## PFN1 (Profilin) in Chlorocebus sabaeus

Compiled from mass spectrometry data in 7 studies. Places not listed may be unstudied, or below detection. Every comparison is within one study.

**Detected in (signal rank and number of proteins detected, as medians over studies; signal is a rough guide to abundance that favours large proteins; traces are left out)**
COS-7 cells — #27 of 7900 (1 study)
Vero E6 cells (Chlorocebus sabaeus with Severe acute respiratory syndrome coronavirus 2) — #200 of 2900 (6 studies, 75 to 1000)
Vero E6 cells — #570 of 5100 (2 studies, 230 to 910)